Homo sapiens HERC6 Probable E3 ubiquitin-protein ligase HERC6

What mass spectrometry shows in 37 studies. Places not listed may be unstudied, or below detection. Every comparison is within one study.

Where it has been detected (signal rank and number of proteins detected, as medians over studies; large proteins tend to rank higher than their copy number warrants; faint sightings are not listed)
  saliva	rank 560 of 1000 (1 study)
  meibomian gland carcinoma cells	rank 1200 of 3800 (1 study)
  pancreatic ductal adenocarcinoma cells	rank 920 of 1400 (1 study)
  SW1990 cells	rank 2400 of 7000 (1 study)
  head and neck squamous cell carcinoma tumor	rank 3700 of 9200 (1 study)
  mesenchymal stem cells	rank 3100 of 6300 (1 study)
  HFF-1 cells (Homo sapiens with Human betaherpesvirus 5)	rank 2800 of 5100 (1 study)
  pericytes	rank 3200 of 6500 (1 study)
  breast tumor	rank 2600 of 4100 (1 study)
  KM12C cells	rank 3400 of 6800 (1 study)
  OCI-Ly1 cells	rank 4100 of 7900 (1 study)
  pericytes (Homo sapiens with Severe acute respiratory syndrome coronavirus 2)	rank 3700 of 6500 (1 study)
  OVCAR-3 cells	rank 4000 of 7300 (1 study)
  pericytes (Homo sapiens with Human immunodeficiency virus 1 with Severe acute respiratory syndrome coronavirus 2)	rank 3800 of 6500 (1 study)
  liver	rank 3300 of 4900 (1 study)
  umbilical vein endothelial cells	rank 4000 of 6500 (1 study)
  esophagus	rank 4000 of 6000 (1 study)
  KM12SM cells	rank 4400 of 6700 (1 study)
  THP-1 macrophages (Homo sapiens with Vaccinia virus)	rank 4700 of 7200 (1 study)
  LS1034 cells	rank 5500 of 7900 (1 study)

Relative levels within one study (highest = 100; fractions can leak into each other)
  HCC1937 cells 100, HCC1187 cells 73, HCC70 cells 38, HCC1954 cells 32, down to SK-BR-3 cells 20
  HCC38 cells 100, HCC1143 cells 52, SUM149PT cells 46, HCC1419 cells 43, down to CAL-51 cells 24
  COG-LL-356h cells 100, MOLT-4 cells 84, CCRF-SB cells 56, NALM-16 cells 44, down to NALM-6 cells 8
  SW1990 cells 100, Panc 10.05 cells 31, AsPC-1 cells 22, HPAC cells 8

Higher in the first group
  influenza A virus infection (18 h) vs mock [human A549 cells]: 5.8-fold (n=3)
  wild-type IFN-beta 1x vs mock [human A549 lung epithelial cells carrying an ISG15-promoter Renilla reporter (AIR cells)]: 11-fold (n=3)
  wild-type IFN-beta 10x vs mock [human A549 lung epithelial cells carrying an ISG15-promoter Renilla reporter (AIR cells)]: 21-fold (n=3)
  IFN-beta deltaS13 1x vs mock [human A549 lung epithelial cells carrying an ISG15-promoter Renilla reporter (AIR cells)]: 19-fold (n=3)
  IFN-beta deltaS13 10x vs mock [human A549 lung epithelial cells carrying an ISG15-promoter Renilla reporter (AIR cells)]: 26-fold (n=3)
  IFN-beta deltaS13 vs wild-type IFN-beta, both at 1x dose [human A549 lung epithelial cells carrying an ISG15-promoter Renilla reporter (AIR cells)]: 1.7-fold (n=3)
  nsp15 H235A EndoU mutant vs wild-type SARS-CoV-2 (72 h) [human stem cell-derived lung alveolar type II epithelial cells]: 2.5-fold (n=3)
  nsp15 K290A EndoU mutant vs wild-type SARS-CoV-2 (72 h) [human stem cell-derived lung alveolar type II epithelial cells]: 2.8-fold (n=3)
  EBV infection (2 days) vs uninfected [primary B cells isolated from human peripheral blood and cultured]: 5.5-fold (n=3)
  EBV infection (4 days) vs uninfected [primary B cells isolated from human peripheral blood and cultured]: 4.5-fold (n=3)
  EBV infection (7 days) vs uninfected [primary B cells isolated from human peripheral blood and cultured]: 3.2-fold (n=3)
  EBV infection (14 days) vs uninfected [primary B cells isolated from human peripheral blood and cultured]: 2.2-fold (n=3)
  EBV infection (28 days) vs uninfected [primary B cells isolated from human peripheral blood and cultured]: 2.3-fold (n=3)
  ancestral SARS-CoV-2 (3 days) vs UV-inactivated ancestral virus [human Calu-3 lung adenocarcinoma cells]: 2.4-fold (n=3)
  ancestral SARS-CoV-2 (3 days) vs not infected [human Calu-3 lung adenocarcinoma cells]: 2.1-fold (n=3)
  alpha variant SARS-CoV-2 (3 days) vs not infected [human Calu-3 lung adenocarcinoma cells]: 2.1-fold (n=3)
  ancestral SARS-CoV-2 (7 days) vs UV-inactivated ancestral virus [human Calu-3 lung adenocarcinoma cells]: 2.6-fold (n=3); this study has 2 more such comparisons
  DRESS vs healthy skin [pan-cytokeratin-positive keratinocytes laser-microdissected from FFPE skin biopsies of people]: quantified only in DRESS (n=5)
  toxic epidermal necrolysis vs healthy skin [pan-cytokeratin-positive keratinocytes laser-microdissected from FFPE skin biopsies of people]: quantified only in TEN (n=5)
  Sendai virus infection vs uninfected [subcellular fractions of human fibroblast cells]: 1.9-fold (n=3)
  Sendai virus (6 h) vs uninfected [human fibroblast cells]: 2.4-fold (n=2)
  Sendai virus (8 h) vs uninfected [human fibroblast cells]: 6.1-fold (n=2)
  HCMV infection (48 h) vs mock, in wild-type cells [human HFF-1 foreskin fibroblasts]: quantified only in WT HCMV 48h (n=4)
  HCMV infection (72 h) vs mock, in wild-type cells [human HFF-1 foreskin fibroblasts]: quantified only in WT HCMV 72h (n=4)
  HCMV infection (48 h) vs mock, in ZAP knockout cells [human HFF-1 foreskin fibroblasts]: quantified only in KO HCMV 48h (n=4)
  HCMV infection (72 h) vs mock, in ZAP knockout cells [human HFF-1 foreskin fibroblasts]: quantified only in KO HCMV 72h (n=4)
  LPS (4 h) vs untreated [human monocyte-derived dendritic cells differentiated in culture from blood monocytes]: quantified only in LPS 4 h (n=5)
  M1 polarization (LPS + IFN-gamma) vs M2 polarization (IL-4 + IL-13) [in vitro polarized macrophages derived from blood monocytes of healthy donors]: quantified only in M1 macrophages (n=3)
  SARS-CoV-2 infection (72 h) vs mock infection [primary human nasal epithelial cells differentiated at air-liquid interface]: 2-fold (n=6)
  palbociclib 6 days vs 2 days [human RPE1 cells arrested in G1 with palbociclib]: 2.1-fold (n=3)
  enlarged cells vs contact-inhibited cells, both in palbociclib for 6 days [human RPE1 cells arrested in G1 with palbociclib]: 1.6-fold (n=3)
  500 nM decitabine vs untreated [human SKOV3-IP1 ovarian cancer cells]: 2.7-fold (n=3)
  40 nM bis-HTE-dd-cGAMP for 18 h vs untreated [human THP-1 monocytic cells]: 6.2-fold (n=4)
  MVA infection (4 h) vs mock-infected (4 h) [PMA-differentiated human THP-1 macrophages]: 1.6-fold (n=2)
  MVA infection (12 h) vs mock-infected (12 h) [PMA-differentiated human THP-1 macrophages]: 2.3-fold (n=2)
  MVA infection with cytosine arabinoside (12 h) vs mock-infected (12 h) [PMA-differentiated human THP-1 macrophages]: 2.2-fold (n=2)
  heat-inactivated MVA (12 h) vs mock-infected (12 h) [PMA-differentiated human THP-1 macrophages]: 2.1-fold (n=2)
  reconditioning with whole blood vs decellularized [tissue-engineered human veins]: 1.4-fold (n=15)

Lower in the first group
  22Rv1 prostate cancer cells vs benign RWPE-1 cells, both in MEM [human 22Rv1 prostate cancer cells vs human RWPE-1 benign prostate epithelial cells]: quantified only in RWPE-1 MEM (n=3)
  day 10 of neuronal differentiation vs undifferentiated iPSCs [human KOLF2.1J iPSCs differentiated into neurons in culture]: quantified only in day 0 (n=5)
  day 14 of neuronal differentiation vs undifferentiated iPSCs [human KOLF2.1J iPSCs differentiated into neurons in culture]: quantified only in day 0 (n=5)
  co-culture with MDA-MB-231 cells (24 h, Transwell) vs culture alone [human MCF7 breast cancer cells]: 1.6-fold (n=3)
  day 2 vs day 0 of adipogenic induction, no inhibitor [human mesenchymal stem cells during induced adipogenic differentiation]: 3.2-fold (n=3)
  CTCF degradation by IAA (24 h) vs untreated [human SEM B-cell acute lymphoblastic leukemia cells carrying an auxin-inducible degron on CTCF]: 1.6-fold (n=3)
  CTCF degradation by IAA (48 h) vs untreated [human SEM B-cell acute lymphoblastic leukemia cells carrying an auxin-inducible degron on CTCF]: 1.5-fold (n=3)

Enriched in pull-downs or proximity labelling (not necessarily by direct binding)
  PPP4R3A-Venus vs Venus alone, V5 control cells, untreated [affinity purifications from human OVCAR5 cells]: quantified only in V5 R3A (n=3)
  PPP4R3A-Venus vs Venus alone, V5-CT45 cells, untreated [affinity purifications from human OVCAR5 cells]: 2.3-fold (n=3)